## THEM4, Acyl-coenzyme A thioesterase THEM4, Bos taurus [A1A4L1]

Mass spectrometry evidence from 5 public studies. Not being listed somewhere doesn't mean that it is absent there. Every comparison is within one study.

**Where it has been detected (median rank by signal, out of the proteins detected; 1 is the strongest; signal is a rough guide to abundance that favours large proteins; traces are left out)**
* kidney | rank 460 of 5200 (1 study)
* sperm | rank 1300 of 2100 (2 studies, 1100 to 1500)
* submandibular gland | rank 1800 of 3100 (1 study)
* arcuate nucleus | rank 2200 of 4300 (1 study)